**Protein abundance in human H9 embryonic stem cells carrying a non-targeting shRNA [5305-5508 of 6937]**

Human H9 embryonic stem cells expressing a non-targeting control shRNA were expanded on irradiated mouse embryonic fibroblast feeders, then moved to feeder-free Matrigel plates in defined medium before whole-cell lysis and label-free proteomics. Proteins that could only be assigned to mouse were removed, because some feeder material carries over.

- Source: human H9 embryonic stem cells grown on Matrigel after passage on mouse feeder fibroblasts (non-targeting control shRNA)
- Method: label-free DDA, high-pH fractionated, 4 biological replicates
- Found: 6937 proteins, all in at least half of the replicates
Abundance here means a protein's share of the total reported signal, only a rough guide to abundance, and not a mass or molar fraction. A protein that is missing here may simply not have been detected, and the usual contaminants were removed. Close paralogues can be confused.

TCF7L2 (Transcription factor 7-like 2): 7.5 ppm; PTER (N-acetyltaurine hydrolase): 7.5 ppm; FBXL19 (F-box/LRR-repeat protein 19): 7.4 ppm; ING5 (Inhibitor of growth protein 5): 7.4 ppm; KIF21B (Kinesin-like protein KIF21B): 7.4 ppm; ZNF423 (Zinc finger protein 423): 7.4 ppm; TSEN54 (tRNA-splicing endonuclease subunit Sen54): 7.4 ppm; Pomgnt1 (Protein O-linked-mannose beta-1,2-N-acetylglucosaminyltransferase 1): 7.4 ppm; CCNA2 (Cyclin-A2): 7.4 ppm; UBXN6 (UBX domain-containing protein 6): 7.4 ppm; KDR (Vascular endothelial growth factor receptor 2): 7.4 ppm; TAF5L (TAF5-like RNA polymerase II p300/CBP-associated factor-associated factor 65 kDa subunit 5L): 7.4 ppm; RMC1 (Regulator of MON1-CCZ1 complex): 7.4 ppm; MED26 (Mediator of RNA polymerase II transcription subunit 26): 7.3 ppm; AURKAIP1 (Small ribosomal subunit protein mS38): 7.3 ppm; FARP2 (FERM, ARHGEF and pleckstrin domain-containing protein 2): 7.3 ppm; NRP2 (Neuropilin-2): 7.3 ppm; AKTIP (AKT-interacting protein): 7.3 ppm; ITGA3 (Integrin alpha-3): 7.3 ppm; SENP8 (Sentrin-specific protease 8): 7.3 ppm.
PEX11B (Peroxisomal membrane protein 11B): 7.3 ppm; TCN2 (Transcobalamin-2): 7.3 ppm; STEAP3 (Metalloreductase STEAP3): 7.3 ppm; ANTXR1 (Anthrax toxin receptor 1): 7.3 ppm; CERS1 (Ceramide synthase 1): 7.3 ppm; TYSND1 (Peroxisomal leader peptide-processing protease): 7.3 ppm; MRPS14 (Small ribosomal subunit protein uS14m): 7.3 ppm; PCIF1 (mRNA (2'-O-methyladenosine-N(6)-)-methyltransferase): 7.3 ppm; HERC1 (Probable E3 ubiquitin-protein ligase HERC1): 7.3 ppm; ACTR6 (Actin-related protein 6): 7.3 ppm; MTHFR (Methylenetetrahydrofolate reductase (NADPH)): 7.3 ppm; CKAP2L (Cytoskeleton-associated protein 2-like): 7.3 ppm; SELENOO (Protein adenylyltransferase SelO, mitochondrial): 7.3 ppm; SOX3 (Transcription factor SOX-3): 7.3 ppm; VPS72 (Vacuolar protein sorting-associated protein 72 homolog): 7.3 ppm; CENPM (Centromere protein M): 7.2 ppm; DDR1 (Epithelial discoidin domain-containing receptor 1): 7.2 ppm; CNBP (CCHC-type zinc finger nucleic acid binding protein): 7.2 ppm; F8A1 (40-kDa huntingtin-associated protein): 7.2 ppm; TADA3 (Transcriptional adapter 3): 7.2 ppm.
CD151 (CD151 antigen): 7.2 ppm; MOSPD1 (Motile sperm domain-containing protein 1): 7.2 ppm; TTC17 (Tetratricopeptide repeat protein 17): 7.2 ppm; EPC1 (Enhancer of polycomb homolog 1): 7.2 ppm; GTF2H2/GTF2H2C (General transcription factor IIH subunit 2): 7.2 ppm; DOCK1 (Dedicator of cytokinesis protein 1): 7.2 ppm; VPS26C (Vacuolar protein sorting-associated protein 26C): 7.2 ppm; RAD17 (Cell cycle checkpoint protein RAD17): 7.2 ppm; RHBDD2 (Rhomboid domain-containing protein 2): 7.2 ppm; IFT25 (Intraflagellar transport protein 25 homolog): 7.1 ppm; FBXL12 (F-box/LRR-repeat protein 12): 7.1 ppm; ANKRD11 (Ankyrin repeat domain-containing protein 11): 7.1 ppm; CTTNBP2 (Cortactin-binding protein 2): 7.1 ppm; SPIN2A/SPIN2B (Spindlin-2A): 7.1 ppm; PPT2 (Lysosomal thioesterase PPT2): 7.1 ppm; NCAM1 (Neural cell adhesion molecule 1): 7.1 ppm; SPIN4 (Spindlin-4): 7.1 ppm; TRMT2A (tRNA (uracil-5-)-methyltransferase homolog A): 7.1 ppm; TAF1A (TATA box-binding protein-associated factor RNA polymerase I subunit A): 7.1 ppm; AGPAT2 (1-acyl-sn-glycerol-3-phosphate acyltransferase beta): 7.1 ppm.
ZNF131 (Zinc finger protein 131): 7.1 ppm; SYT6 (Synaptotagmin-6): 7.1 ppm; TNIK (TRAF2 and NCK-interacting protein kinase): 7.1 ppm; FLYWCH2 (FLYWCH family member 2): 7.1 ppm; Dym (Dymeclin): 7.1 ppm; CRTC1 (CREB-regulated transcription coactivator 1): 7.1 ppm; CHN1 (N-chimaerin): 7.1 ppm; DNAJB2 (DnaJ homolog subfamily B member 2): 7.1 ppm; SMIM26 (Small integral membrane protein 26): 7 ppm; TMUB2 (Transmembrane and ubiquitin-like domain-containing protein 2): 7 ppm; SNX8 (Sorting nexin-8): 7 ppm; NADSYN1 (Glutamine-dependent NAD(+) synthetase): 7 ppm; JADE3 (Protein Jade-3): 7 ppm; STEEP1 (STING ER exit protein): 7 ppm; TTC21B (Tetratricopeptide repeat protein 21B): 7 ppm; Taf10 (Transcription initiation factor TFIID subunit 10): 7 ppm; ETNK1 (Ethanolamine kinase 1): 7 ppm; REPIN1 (DNA-binding protein REPIN1): 7 ppm; Reep3 (Receptor expression-enhancing protein 3): 7 ppm; TMEM164 (Transmembrane protein 164): 7 ppm.
ESCO1 (N-acetyltransferase ESCO1): 7 ppm; FBXO38 (F-box only protein 38): 7 ppm; SLC30A7 (Zinc transporter 7): 7 ppm; BLTP3B (Bridge-like lipid transfer protein family member 3B): 7 ppm; COA3 (Cytochrome c oxidase assembly factor 3 homolog, mitochondrial): 7 ppm; REEP4 (Receptor expression-enhancing protein 4): 7 ppm; SLC19A1 (Reduced folate transporter): 7 ppm; Wipi2 (WD repeat domain phosphoinositide-interacting protein 2): 7 ppm; HVCN1 (Voltage-gated hydrogen channel 1): 7 ppm; HSCB (Iron-sulfur cluster co-chaperone protein HscB): 7 ppm; FOXD3 (Forkhead box protein D3): 7 ppm; UTP23 (rRNA-processing protein UTP23 homolog): 7 ppm; NR2F6 (Nuclear receptor subfamily 2 group F member 6): 6.9 ppm; SERINC1 (Serine incorporator 1): 6.9 ppm; SORBS3 (Vinexin): 6.9 ppm; MSL1 (Male-specific lethal 1 homolog): 6.9 ppm; Tada1 (Transcriptional adapter 1): 6.9 ppm; GMIP (GEM-interacting protein): 6.9 ppm; CRAT (Carnitine O-acetyltransferase): 6.9 ppm; SGF29 (SAGA-associated factor 29): 6.9 ppm.
NOL12 (Nucleolar protein 12): 6.9 ppm; PAN2 (PAN2-PAN3 deadenylation complex catalytic subunit PAN2): 6.9 ppm; CEP135 (Centrosomal protein of 135 kDa): 6.9 ppm; VPS41 (Vacuolar protein sorting-associated protein 41 homolog): 6.9 ppm; FCHO2 (F-BAR domain only protein 2): 6.9 ppm; SPRYD7 (SPRY domain-containing protein 7): 6.9 ppm; SKIL (Ski-like protein): 6.9 ppm; MAFG (Transcription factor MafG): 6.8 ppm; GDPD1 (Lysophospholipase D GDPD1): 6.8 ppm; DDX59 (Probable ATP-dependent RNA helicase DDX59): 6.8 ppm; NUDT2 (Bis(5'-nucleosyl)-tetraphosphatase [asymmetrical]): 6.8 ppm; XPO6 (Exportin-6): 6.8 ppm; PPP1R13L (RelA-associated inhibitor): 6.8 ppm; IRF2BP2 (Interferon regulatory factor 2-binding protein 2): 6.8 ppm; EHBP1 (EH domain-binding protein 1): 6.8 ppm; XPR1 (Solute carrier family 53 member 1): 6.8 ppm; CD74 (HLA class II histocompatibility antigen gamma chain): 6.8 ppm; COG8 (Conserved oligomeric Golgi complex subunit 8): 6.8 ppm; TDG (G/T mismatch-specific thymine DNA glycosylase): 6.8 ppm; CRYZL1 (Quinone oxidoreductase-like protein 1): 6.8 ppm.
METTL2B (tRNA N(3)-cytidine methyltransferase METTL2B): 6.8 ppm; RELA (Transcription factor p65): 6.8 ppm; PPP3CB (Serine/threonine-protein phosphatase 2B catalytic subunit beta isoform): 6.8 ppm; TOR2A (Torsin-2A): 6.8 ppm; SASS6 (Spindle assembly abnormal protein 6 homolog): 6.8 ppm; MOCS3 (Adenylyltransferase and sulfurtransferase MOCS3): 6.7 ppm; SLC26A6 (Solute carrier family 26 member 6): 6.7 ppm; RTN2 (Reticulon-2): 6.7 ppm; MAN1C1 (Mannosyl-oligosaccharide 1,2-alpha-mannosidase IC): 6.7 ppm; RNF181 (E3 ubiquitin-protein ligase RNF181): 6.7 ppm; MYO10 (Unconventional myosin-X): 6.7 ppm; WBP4 (WW domain-binding protein 4): 6.7 ppm; SLX4 (Structure-specific endonuclease subunit SLX4): 6.7 ppm; TRO (Trophinin): 6.7 ppm; SLF1 (SMC5-SMC6 complex localization factor protein 1): 6.7 ppm; IGDCC3 (Immunoglobulin superfamily DCC subclass member 3): 6.7 ppm; RANBP6 (Ran-binding protein 6): 6.7 ppm; ATE1 (Arginyl-tRNA--protein transferase 1): 6.7 ppm; DUSP6 (Dual specificity protein phosphatase 6): 6.7 ppm; TNRC6C (Trinucleotide repeat-containing gene 6C protein): 6.7 ppm.
ITGA1 (Integrin alpha-1): 6.7 ppm; FN3KRP (Ketosamine-3-kinase): 6.7 ppm; RABAC1 (Prenylated Rab acceptor protein 1): 6.7 ppm; TFPT (TCF3 fusion partner): 6.7 ppm; INPP5K (Inositol polyphosphate 5-phosphatase K): 6.7 ppm; SF1 (Splicing factor 1): 6.7 ppm; TIAM1 (Rho guanine nucleotide exchange factor TIAM1): 6.7 ppm; PMS2 (Mismatch repair endonuclease PMS2): 6.7 ppm; SETD1B (Histone-lysine N-methyltransferase SETD1B): 6.7 ppm; SLC30A5 (Proton-coupled zinc antiporter SLC30A5): 6.7 ppm; FGFR1OP2 (FGFR1 oncogene partner 2): 6.6 ppm; PPDPF (Pancreatic progenitor cell differentiation and proliferation factor): 6.6 ppm; PHF21A (PHD finger protein 21A): 6.6 ppm; ZNF3 (Zinc finger protein 3): 6.6 ppm; RABEPK (Rab9 effector protein with kelch motifs): 6.6 ppm; FAM107B (Protein FAM107B): 6.6 ppm; CCNT2 (Cyclin-T2): 6.6 ppm; GJC1 (Gap junction gamma-1 protein): 6.6 ppm; TNPO2 (Transportin-2): 6.6 ppm; UBIAD1 (UbiA prenyltransferase domain-containing protein 1): 6.6 ppm.
ARL6IP1 (ADP-ribosylation factor-like protein 6-interacting protein 1): 6.6 ppm; EEF2K (Eukaryotic elongation factor 2 kinase): 6.6 ppm; PTRHD1 (Putative peptidyl-tRNA hydrolase PTRHD1): 6.6 ppm; NOL4L (Nucleolar protein 4-like): 6.5 ppm; GRTP1 (Growth hormone-regulated TBC protein 1): 6.5 ppm; SPTY2D1 (Protein SPT2 homolog): 6.5 ppm; HLA-B (HLA class I histocompatibility antigen, B alpha chain): 6.5 ppm; AP5Z1 (AP-5 complex subunit zeta-1): 6.5 ppm; PIP5K1C (Phosphatidylinositol 4-phosphate 5-kinase type-1 gamma): 6.5 ppm; ELMO3 (Engulfment and cell motility protein 3): 6.5 ppm; SLC9A6 (Sodium/hydrogen exchanger 6): 6.5 ppm; DSE (Dermatan-sulfate epimerase): 6.5 ppm; NOMO1 (BOS complex subunit NOMO1): 6.5 ppm; Snf8 (Vacuolar-sorting protein SNF8): 6.4 ppm; HINT3 (Adenosine 5'-monophosphoramidase HINT3): 6.4 ppm; SLC6A15 (Sodium-dependent neutral amino acid transporter B(0)AT2): 6.4 ppm; WDR41 (WD repeat-containing protein 41): 6.4 ppm; RIPK2 (Receptor-interacting serine/threonine-protein kinase 2): 6.4 ppm; CDS1 (Phosphatidate cytidylyltransferase 1): 6.4 ppm; UGGT2 (UDP-glucose:glycoprotein glucosyltransferase 2): 6.4 ppm.
NSMAF (Protein FAN): 6.4 ppm; WASHC3 (WASH complex subunit 3): 6.4 ppm; CXXC5 (CXXC-type zinc finger protein 5): 6.4 ppm; MTCL1 (Microtubule cross-linking factor 1): 6.4 ppm; CUEDC2 (CUE domain-containing protein 2): 6.4 ppm; HJURP (Holliday junction recognition protein): 6.4 ppm; SGO1 (Shugoshin 1): 6.4 ppm; PRMT7 (Protein arginine N-methyltransferase 7): 6.4 ppm; CPPED1 (Serine/threonine-protein phosphatase CPPED1): 6.4 ppm; ID1 (DNA-binding protein inhibitor ID-1): 6.4 ppm; SPRY2 (Protein sprouty homolog 2): 6.4 ppm; CHAC2 (Glutathione-specific gamma-glutamylcyclotransferase 2): 6.4 ppm; AFTPH (Aftiphilin): 6.4 ppm; RPUSD4 (Pseudouridylate synthase RPUSD4, mitochondrial): 6.4 ppm; DIS3L (DIS3-like exonuclease 1): 6.4 ppm; SEMA7A (Semaphorin-7A): 6.3 ppm; ZNF518A (Zinc finger protein 518A): 6.3 ppm; LRCH3 (DISP complex protein LRCH3): 6.3 ppm; RECQL4 (ATP-dependent DNA helicase Q4): 6.3 ppm; SPICE1 (Spindle and centriole-associated protein 1): 6.3 ppm.
CEP78 (Centrosomal protein of 78 kDa): 6.3 ppm; PROCR (Endothelial protein C receptor): 6.3 ppm; RAB17 (Ras-related protein Rab-17): 6.3 ppm; TSC22D1 (TSC22 domain family protein 1): 6.3 ppm.